## Signal recognition particle 68 kDa protein (I79_014347), Cricetulus griseus

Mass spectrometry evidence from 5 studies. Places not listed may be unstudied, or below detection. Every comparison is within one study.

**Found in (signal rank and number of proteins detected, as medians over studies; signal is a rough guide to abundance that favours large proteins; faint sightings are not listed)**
- CHO-K1 cells | no. 540 of 4400 (3 studies, 520 to 1100)
- CHO-K1GS cells | no. 590 of 4700 (1 study)
- V79 cells | no. 670 of 2200 (1 study)

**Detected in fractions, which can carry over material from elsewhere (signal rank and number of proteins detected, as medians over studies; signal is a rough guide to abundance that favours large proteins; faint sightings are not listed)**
- CHO cells, subcellular fractions pooled | no. 960 of 4600 (1 study)